== Trypanosoma cruzi Flagellar Member 6 (C4B63_10g116) [A0A2V2VSF5] ==

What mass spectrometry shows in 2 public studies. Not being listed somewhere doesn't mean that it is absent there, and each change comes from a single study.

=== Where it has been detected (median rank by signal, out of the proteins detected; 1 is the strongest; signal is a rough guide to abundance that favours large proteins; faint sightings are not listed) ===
trypomastigotes [#1200 of 2300 (1 study)]
cultured cells [#1900 of 3200 (1 study)]

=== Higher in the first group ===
Trypanosoma cruzi Sylvio X10 metacyclic trypomastigotes purified from culture vs Trypanosoma cruzi Sylvio X10 epimastigotes from axenic culture; metacyclic trypomastigotes vs epimastigotes: 2.7-fold (n=4)
Trypanosoma cruzi Sylvio X10 cell culture-derived trypomastigotes from infected H9-C2 cardiomyocyte cultures vs Trypanosoma cruzi Sylvio X10 epimastigotes from axenic culture; cell-derived trypomastigotes vs epimastigotes: 1.9-fold (n=4)